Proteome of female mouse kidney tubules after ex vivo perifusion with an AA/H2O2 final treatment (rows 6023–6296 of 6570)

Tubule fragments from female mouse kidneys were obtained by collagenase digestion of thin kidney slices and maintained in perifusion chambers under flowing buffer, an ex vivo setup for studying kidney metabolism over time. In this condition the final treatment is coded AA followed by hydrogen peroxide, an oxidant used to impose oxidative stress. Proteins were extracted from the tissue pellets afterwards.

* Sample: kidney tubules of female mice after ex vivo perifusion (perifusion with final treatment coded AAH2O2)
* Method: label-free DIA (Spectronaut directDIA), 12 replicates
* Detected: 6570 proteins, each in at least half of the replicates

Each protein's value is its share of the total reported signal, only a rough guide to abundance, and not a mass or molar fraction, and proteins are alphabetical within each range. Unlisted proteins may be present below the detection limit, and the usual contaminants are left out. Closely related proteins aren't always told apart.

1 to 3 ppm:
ATP-binding cassette sub-family A member 2 (Abca2) [P41234]; ATP-binding cassette sub-family C member 5 (Abcc5) [Q9R1X5]; 1-acylglycerol-3-phosphate O-acyltransferase ABHD5 (Abhd5) [Q9DBL9]; Actin-binding LIM protein 3 (Ablim3) [Q69ZX8]; AF4/FMR2 family member 4 (Aff4) [Q9ESC8]; Axin interactor, dorsalization-associated protein (Aida) [Q8C4Q6]; AMMECR1-like protein (Ammecr1l) [Q8JZZ6]; Alpha-amylase 1 (Amy1) [P00687]; Ankyrin repeat and LEM domain-containing protein 2 (Ankle2) [Q6P1H6]; AP-4 complex subunit beta-1 (Ap4b1) [Q9WV76]; Cotranscriptional regulator ARB2A (Arb2a) [Q3TNH5]; Rho GTPase-activating protein 31 (Arhgap31) [A6X8Z5]; Rho guanine nucleotide exchange factor 15 (Arhgef15) [Q5FWH6].
Armadillo-like helical domain-containing protein 3 (Armh3) [Q6PD19]; Aryl hydrocarbon receptor nuclear translocator (Arnt) [P53762]; Arylsulfatase G (Arsg) [Q3TYD4]; Cyclic AMP-dependent transcription factor ATF-2 (Atf2) [P16951]; ATP synthase F(0) complex subunit C3, mitochondrial (Atp5mc3/Atp5mc1) [P56384]; Beta-1,3-galactosyltransferase 5 (B3galt5) [Q9JI67]; Bile acid-CoA:amino acid N-acyltransferase (Baat) [Q91X34]; Bcl-2-like protein 11 (Bcl2l11) [O54918]; Bridging integrator 2 (Bin2) [D3Z6Q9]; BMS1 homolog, ribosome assembly protein (Yeast) (Bms1) [Q6PGF5]; Breast cancer type 2 susceptibility protein homolog (Brca2) [P97929]; Bromodomain-containing protein 7 (Brd7) [O88665]; C2 domain-containing protein 5 (C2cd5) [Q7TPS5].
Guanine nucleotide exchange factor C9orf72 homolog (C9orf72) [Q6DFW0]; Calpain-5 (Capn5) [O08688]; Protein CASC3 (Casc3) [Q8K3W3]; Coiled-coil domain-containing protein 97 (Ccdc97) [Q9DBT3]; Cholecystokinin receptor type A (Cckar) [O08786]; T-complex protein 1 subunit zeta-2 (Cct6b) [Q61390]; Cyclin-dependent kinase 12 (Cdk12) [Q14AX6]; CCAAT/enhancer-binding protein zeta (Cebpz) [P53569]; Centrosomal protein of 135 kDa (Cep135) [Q6P5D4]; Centrosomal protein of 170 kDa (Cep170) [Q6A065]; Centrosome-associated protein CEP250 (Cep250) [Q60952]; Craniofacial development protein 1 (Cfdp1) [O88271]; Chromodomain-helicase-DNA-binding protein 2 (Chd2) [E9PZM4].
Chromodomain-helicase-DNA-binding protein 8 (Chd8) [Q09XV5]; CDKN1A interacting zinc finger protein 1 (Ciz1) [Q8VEH2]; Chloride channel protein 2 (Clcn2) [Q9R0A1]; H(+)/Cl(-) exchange transporter 6 (Clcn6) [O35454]; Protein CLN8 (Cln8) [Q9QUK3]; CCR4-NOT transcription complex subunit 7 (Cnot7) [Q60809]; Coronin-1A (Coro1a) [O89053]; Copine-2 (Cpne2) [P59108]; Histone lysine acetyltransferase CREBBP (Crebbp) [P45481]; Crystallin beta-gamma domain containing 1 (Crybg1) [A0A0G2JG52]; Centrosome and spindle pole associated protein 1 (Cspp1) [B2RX88]; Cortactin-binding protein 2 (Cttnbp2) [B9EJA2]; CTTNBP2 N-terminal-like protein (Cttnbp2nl) [Q99LJ0].
Cytohesin-2 (Cyth2) [P63034]; Disabled homolog 2-interacting protein (Dab2ip) [Q3UHC7]; Death-associated protein 1 (Dap) [Q91XC8]; Death-associated protein kinase 3 (Dapk3) [O54784]; Triacylglycerol hydrolase DDHD2 (Ddhd2) [Q80Y98]; Probable ATP-dependent RNA helicase DDX49 (Ddx49) [Q4FZF3]; ATP-dependent RNA helicase DDX51 (Ddx51) [Q6P9R1]; DNA fragmentation factor subunit alpha (Dffa) [O54786]; Diacylglycerol kinase delta (Dgkd) [E9PUQ8]; RNA helicase (Dhx16) [G3X8X0]; Probable ATP-dependent RNA helicase DHX34 (Dhx34) [Q9DBV3]; Disco-interacting protein 2 homolog B (Dip2b) [Q3UH60]; Disks large homolog 5 (Dlg5) [E9Q9R9].
Disks large-associated protein 4 (Dlgap4) [B1AZP2]; Dynein, axonemal, heavy chain 10 (Dnah10) [F7ABZ6]; Dynamin-3 (Dnm3) [Q8BZ98]; Dynamin-binding protein (Dnmbp) [Q6TXD4]; DNA (cytosine-5)-methyltransferase 3A (Dnmt3a) [O88508]; Protein DOP1B (Dop1b) [Q3UHQ6]; Protein C-mannosyl-transferase DPY19L3 (Dpy19l3) [Q71B07]; ELL-associated factor 1 (Eaf1) [Q9D4C5]; EMILIN-1 (Emilin1) [Q99K41]; Bis(5'-adenosyl)-triphosphatase enpp4 (Enpp4) [Q8BTJ4]; E1A-binding protein p400 (Ep400) [Q8CHI8]; Band 4.1-like protein 4A (Epb41l4a) [P52963]; Band 4.1-like protein 4B (Epb41l4b) [Q9JMC8].
Exosome complex component RRP41 (Exosc4) [Q921I9]; Histone-lysine N-methyltransferase EZH1 (Ezh1) [P70351]; Uncharacterized protein FAM241A (Fam241a) [Q9CZL2]; FAT atypical cadherin 1 (Fat1) [A0A087WRT4]; F-box only protein 3 (Fbxo3) [Q9DC63]; F-BAR and double SH3 domains protein 2 (Fchsd2) [Q3USJ8]; Squalene synthase (Fdft1) [P53798]; Fermitin family homolog 3 (Fermt3) [Q8K1B8]; FH1/FH2 domain-containing protein 1 (Fhod1) [Q6P9Q4]; Formin-binding protein 4 (Fnbp4) [Q6ZQ03]; Focadhesin (Focad) [A2AKG8]; FRAS1-related extracellular matrix protein 2 (Frem2) [Q6NVD0]; GRB2-associated-binding protein 1 (Gab1) [Q9QYY0].
Polypeptide N-acetylgalactosaminyltransferase 16 (Galnt16) [Q9JJ61]; Glucosamine 6-phosphate N-acetyltransferase (Gnpnat1) [Q9JK38]; Golgi membrane protein 1 (Golm1) [Q91XA2]; GPN-loop GTPase 1 (Gpn1) [Q8VCE2]; Glutathione peroxidase 6 (Gpx6) [Q91WR8]; GRAM domain-containing protein 4 (Gramd4) [Q8CB44]; Hepatoma-derived growth factor-related protein 3 (Hdgfl3) [Q9JMG7]; Histidine rich calcium binding protein (Hrc) [G5E8J6]; 3-keto-steroid reductase/17-beta-hydroxysteroid dehydrogenase 7 (Hsd17b7) [O88736]; Inhibitor of Bruton tyrosine kinase (Ibtk) [Q6ZPR6]; Interferon-induced transmembrane protein 3 (Ifitm3) [Q9CQW9]; Intraflagellar transport protein 20 homolog (Ift20) [Q61025]; Interleukin-6 receptor subunit beta (Il6st) [Q00560].
Integrator complex subunit 14 (Ints14) [Q8R3P6]; Integrator complex subunit 6 (Ints6) [Q6PCM2]; Inositol hexakisphosphate kinase 1 (Ip6k1) [Q6PD10]; Insulin receptor substrate 1 (Irs1) [P35569]; Integrin alpha-5 (Itga5) [P11688]; Inositol-tetrakisphosphate 1-kinase (Itpk1) [Q8BYN3]; Kinase (Itpkb) [B2RXC2]; Probable JmjC domain-containing histone demethylation protein 2C (Jmjd1c) [Q69ZK6]; Bifunctional peptidase and (3S)-lysyl hydroxylase Jmjd7 (Jmjd7) [P0C872]; Kidney androgen-regulated protein (Kap) [P61110]; Potassium voltage-gated channel subfamily KQT member 1 (Kcnq1) [P97414]; Kielin/chordin-like protein (Kcp) [Q3U492]; LIM domain-binding protein 3 (Ldb3) [Q9JKS4].
Leukocyte cell-derived chemotaxin-2 (Lect2) [O88803]; Leucine-rich repeat-containing protein 41 (Lrrc41) [Q8K1C9]; Volume-regulated anion channel subunit LRRC8B (Lrrc8b) [Q5DU41]; E3 ubiquitin-protein ligase LRSAM1 (Lrsam1) [Q80ZI6]; Latexin (Lxn) [P70202]; LYR motif-containing protein 9 (Lyrm9) [Q3UN90]; MAP kinase-activating death domain protein (Madd) [Q80U28]; Protein MAK16 homolog (Mak16) [Q8BGS0]; Microtubule-associated protein 1B (Map1b) [P14873]; Mitogen-activated protein kinase kinase kinase 3 (Map3k3) [Q61084]; Mitogen-activated protein kinase kinase kinase kinase 2 (Map4k2) [Q61161]; E3 ubiquitin-protein ligase MARCHF6 (Marchf6) [Q6ZQ89]; MARCKS-related protein (Marcksl1) [P28667].
Microtubule-associated serine/threonine-protein kinase 2 (Mast2) [Q60592]; Protein max (Max) [P28574]; Acyl-coenzyme A thioesterase MBLAC2 (Mblac2) [Q8BL86]; Mutated in colorectal cancers (Mcc) [G3UW40]; Guanine nucleotide exchange factor DBS (Mcf2l) [Q64096]; DNA replication licensing factor MCM3 (Mcm3) [P25206]; DNA replication licensing factor MCM5 (Mcm5) [P49718]; Mediator of RNA polymerase II transcription subunit 12 (Med12) [A2AGH6]; Mediator of RNA polymerase II transcription subunit 21 (Med21) [Q9CQ39]; Mediator of RNA polymerase II transcription subunit 27 (Med27) [Q9DB40]; Mediator of RNA polymerase II transcription subunit 8 (Med8) [Q9D7W5]; Menin (Men1) [O88559]; MAX gene-associated protein (Mga) [A2AWL7].
Methylated-DNA--protein-cysteine methyltransferase (Mgmt) [P26187]; E3 ubiquitin-protein ligase MIB2 (Mib2) [Q8R516]; MAP kinase-interacting serine/threonine-protein kinase 1 (Mknk1) [O08605]; Max-like protein X (Mlx) [O08609]; 2-acylglycerol O-acyltransferase 2 (Mogat2) [Q80W94]; Transcription termination factor 3, mitochondrial (Mterf3) [Q8R3J4]; Bifunctional methylenetetrahydrofolate dehydrogenase/cyclohydrolase 2, mitochondrial (Mthfd2l) [D3YZG8]; Methylenetetrahydrofolate reductase (NADPH) (Mthfr) [Q9WU20]; Unconventional myosin-IXb (Myo9b) [Q9QY06]; Myocardial zonula adherens protein (Myzap) [Q3UIJ9]; NAD kinase (Nadk) [P58058]; Nibrin (Nbn) [Q9R207]; Next to BRCA1 gene 1 protein (Nbr1) [P97432].
Serine/threonine-protein kinase Nek4 (Nek4) [Q9Z1J2]; Neogenin (Neo1) [P97798]; Nuclear factor 1 X-type (Nfix) [P70257]; Nuclear factor related to kappa-B-binding protein (Nfrkb) [Q6PIJ4]; NF-kappa-B-activating protein (Nkap) [Q9D0F4]; Nucleolar protein 11 (Nol11) [Q8BJW5]; Neurogenic locus notch homolog protein 2 (Notch2) [O35516]; Nephrocystin-3 (Nphp3) [Q7TNH6]; Nuclear receptor-interacting protein 1 (Nrip1) [Q8CBD1]; 5'(3')-deoxyribonucleotidase, mitochondrial (Nt5m) [Q8VCE6]; Netrin-1 (Ntn1) [O09118]; Dehydrodolichyl diphosphate synthase complex subunit Nus1 (Nus1) [Q99LJ8]; Protein OSCP1 (Oscp1) [Q8BHW2].
Pantothenate kinase 3 (Pank3) [Q8R2W9]; Protocadherin-12 (Pcdh12) [O55134]; Pre-mRNA cleavage complex 2 protein Pcf11 (Pcf11) [G3X9Z4]; Purkinje cell protein 4-like protein 1 (Pcp4l1) [Q6W8Q3]; cGMP-dependent 3',5'-cyclic phosphodiesterase (Pde2a) [Q922S4]; PHD finger protein 1 (Phf1) [Q9Z1B8]; E3 ubiquitin-protein ligase Praja-1 (Pja1) [O55176]; E3 ubiquitin-protein ligase Praja-2 (Pja2) [Q80U04]; 1-phosphatidylinositol 4,5-bisphosphate phosphodiesterase (Plcb4) [Q91UZ1]; Pleckstrin homology domain-containing family M member 1 (Plekhm1) [Q7TSI1]; Pleckstrin homology domain-containing family M member 2 (Plekhm2) [Q80TQ5]; Plasminogen (Plg) [P20918]; Arginine/serine-rich protein PNISR (Pnisr) [A2AJT4].
Protein O-glucosyltransferase 2 (Poglut2) [Q9JHP7]; DNA polymerase subunit gamma-1 (Polg) [P54099]; DNA-directed RNA polymerase II subunit GRINL1A (Polr2m) [Q6P6I6]; Peptidyl-prolyl cis-trans isomerase-like 4 (Ppil4) [Q9CXG3]; Inositol hexakisphosphate and diphosphoinositol-pentakisphosphate kinase 1 (Ppip5k1) [A2ARP1]; PR domain containing 2, with ZNF domain (Prdm2) [A2A7B5]; Protein kinase C epsilon type (Prkce) [P16054]; Tyrosine-protein phosphatase non-receptor type 3 (Ptpn3) [A2ALK8]; Splicing factor C9orf78 homolog (Q3TQI7); Uncharacterized protein CXorf38 homolog (Q8C5K5); Protein C1orf43 homolog (Q8R092); Rap guanine nucleotide exchange factor 2 (Rapgef2) [Q8CHG7]; Rap guanine nucleotide exchange factor (GEF) 6 (Rapgef6) [Q5NCJ0].
Retinoblastoma-associated protein (Rb1) [P13405]; RNA-binding protein 12B-A (Rbm12b1) [Q80YR9]; DNA-binding protein REPIN1 (Repin1) [Q5U4E2]; Arginine-glutamic acid dipeptide repeats protein (Rere) [Q80TZ9]; Guanine nucleotide exchange factor subunit RIC1 (Ric1) [Q69ZJ7]; Ras and Rab interactor 3 (Rin3) [P59729]; GTP-binding protein Rit1 (Rit1) [P70426]; E3 ubiquitin-protein ligase RLIM (Rlim) [Q9WTV7]; E3 ubiquitin-protein ligase RNF135 (Rnf135) [Q9CWS1]; Small ribosomal subunit protein eS26 (Rps26) [P62855]; Ribosomal protein S6 kinase alpha-4 (Rps6ka4) [Q9Z2B9]; Ras-responsive element-binding protein 1 (Rreb1) [Q3UH06]; Round spermatid basic protein 1-like (Rsbn1l) [D3Z0K6].
SAM and SH3 domain-containing protein 1 (Sash1) [P59808]; SR-related and CTD-associated factor 4 (Scaf4) [Q7TSH6]; Secernin-1 (Scrn1) [Q9CZC8]; Protein-associating with the carboxyl-terminal domain of ezrin (Scyl3) [Q9DBQ7]; Septin-10 (Septin10) [Q8C650]; Histone-lysine N-methyltransferase SETD2 (Setd2) [E9Q5F9]; Splicing factor, suppressor of white-apricot homolog (Sfswap) [Q3USH5]; Solute carrier family 23 member 2 (Slc23a2) [Q9EPR4]; Proton-coupled amino acid transporter 1 (Slc36a1) [Q8K4D3]; Zinc transporter ZIP11 (Slc39a11) [Q8BWY7]; Metal cation symporter ZIP14 (Slc39a14) [Q75N73]; Sodium- and chloride-dependent glycine transporter 1 (Slc6a9) [P28571]; Structure-specific endonuclease subunit SLX4 (Slx4) [Q6P1D7].
Ribosome biogenesis protein SLX9 homolog (Slx9) [P58468]; SWI/SNF-related matrix-associated actin-dependent regulator of chromatin subfamily A containing DEAD/H box 1 (Smarcad1) [Q04692]; Serine/threonine-protein kinase SMG1 (Smg1) [Q8BKX6]; Nonsense-mediated mRNA decay factor SMG7 (Smg7) [Q5RJH6]; Smad nuclear-interacting protein 1 (Snip1) [Q8BIZ6]; Spermatogenesis-associated protein 13 (Spata13) [Q5DU57]; Spermatogenesis-associated serine-rich protein 2 (Spats2) [Q8K1N4]; Spatacsin (Spg11) [Q3UHA3]; S1 RNA-binding domain-containing protein 1 (Srbd1) [Q497V5]; Signal transducer and activator of transcription 5A (Stat5a) [P42230]; Serine/threonine-protein kinase STK11 (Stk11) [Q9WTK7]; Striatin-interacting protein 1 (Strip1) [Q8C079]; Syntaxin-17 (Stx17) [Q9D0I4].
Syntaxin-binding protein 5-like (Stxbp5l) [Q5DQR4]; Synapse defective 1, Rho GTPase, homolog 2 (C. elegans) (Syde2) [E9PUP1]; Synaptotagmin-like protein 2 (Sytl2) [Q99N50]; Serine/threonine-protein kinase TAO2 (Taok2) [Q6ZQ29]; Protein TASOR 2 (Tasor2) [Q5DTT3]; TBC1 domain family member 2A (Tbc1d2) [B1AVH7]; Telomerase protein component 1 (Tep1) [P97499]; Trimethylguanosine synthase (Tgs1) [Q923W1]; Transmembrane and coiled-coil domain-containing protein 3 (Tmco3) [Q8BH01]; Transmembrane protein 176A (Tmem176a) [Q9DCS1]; Transmembrane protein 242 (Tmem242) [Q8VCR3]; E3 ubiquitin-protein ligase Topors (Topors) [Q80Z37]; Transcription intermediary factor 1-alpha (Trim24) [Q64127].
Tripartite motif-containing protein 44 (Trim44) [Q9QXA7]; tRNA (adenine(58)-N(1))-methyltransferase non-catalytic subunit TRM6 (Trmt6) [Q8CE96]; Transient receptor potential cation channel subfamily M member 7 (Trpm7) [Q923J1]; Transient receptor potential cation channel subfamily V member 5 (Trpv5) [P69744]; Tetraspanin-14 (Tspan14) [Q8QZY6]; Tetratricopeptide repeat protein 4 (Ttc4) [Q8R3H9]; Tubulin beta-1 chain (Tubb1) [A2AQ07]; 2-hydroxyacylsphingosine 1-beta-galactosyltransferase (Ugt8) [Q64676]; Serine/threonine-protein kinase ULK3 (Ulk3) [Q3U3Q1]; Unconventional prefoldin RPB5 interactor (Uri1) [Q3TLD5]; WW domain-containing adapter protein with coiled-coil (Wac) [Q924H7]; WD repeat-containing protein 47 (Wdr47) [Q8CGF6]; tRNA (34-2'-O)-methyltransferase regulator WDR6 (Wdr6) [Q99ME2].
WD repeat domain phosphoinositide-interacting protein 1 (Wipi1) [Q8R3E3]; WW domain-containing transcription regulator protein 1 (Wwtr1) [Q9EPK5]; Protein zer-1 homolog (Zer1) [Q80ZJ6]; AN1-type zinc finger protein 5 (Zfand5) [O88878]; Zinc finger protein 384 (Zfp384) [E9Q1A5]; Zinc finger FYVE domain-containing protein 26 (Zfyve26) [Q5DU37]; Zinc finger MYM-type protein 2 (Zmym2) [Q9CU65]; Zinc finger protein 219 (Znf219) [Q6IQX8]; Zinc finger protein 24 (Znf24) [Q91VN1]; Zinc finger protein 280C (Znf280c) [Q6P3Y5]; Zinc finger protein 330 (Znf330) [Q922H9]; Zinc finger protein 394 (Znf394) [Q9Z1D9]; Zinc finger protein 830 (Znf830) [Q8R1N0].
Protein zyg-11 homolog B (Zyg11b) [Q3UFS0].